seh1l-b (Nucleoporin SEH1-B), Xenopus laevis

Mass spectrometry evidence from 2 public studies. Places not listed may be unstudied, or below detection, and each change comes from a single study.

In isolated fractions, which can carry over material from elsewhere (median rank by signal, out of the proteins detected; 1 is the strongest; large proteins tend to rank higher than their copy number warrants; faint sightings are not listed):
* egg extract, chromatin | #160 of 1100 (2 studies, 120 to 210)

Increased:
* chromatin-bound proteins from sperm chromatin incubated in Xenopus laevis egg extract | Polk depletion vs mock depletion, on UV-C treated sperm chromatin | 1.5x (n=4)

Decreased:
* sperm chromatin re-isolated from Xenopus laevis egg extract | UV-C irradiated DNA vs untreated DNA | 2.3x (n=4)
* chromatin-bound proteins from sperm chromatin incubated in Xenopus laevis egg extract | UV-C (2000 J/m2) treated vs untreated sperm chromatin, both in mock-depleted extract | 1.6x (n=4)